# PF3D7_1031500 RNA helicase, Plasmodium falciparum

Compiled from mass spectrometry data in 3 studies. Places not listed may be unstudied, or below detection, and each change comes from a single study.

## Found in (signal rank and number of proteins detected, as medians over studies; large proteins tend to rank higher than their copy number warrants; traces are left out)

cultured cells	#2000 of 3900 (2 studies, 1500 to 2400)
gametocytes	#2200 of 4300 (1 study)
asexual blood stage (Plasmodium falciparum with Homo sapiens)	#3000 of 5900 (1 study)

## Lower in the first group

Plasmodium falciparum gametocytes in cultured human red blood cells | GD1 knockout vs wild type, day 5 | 1.9x (n=5)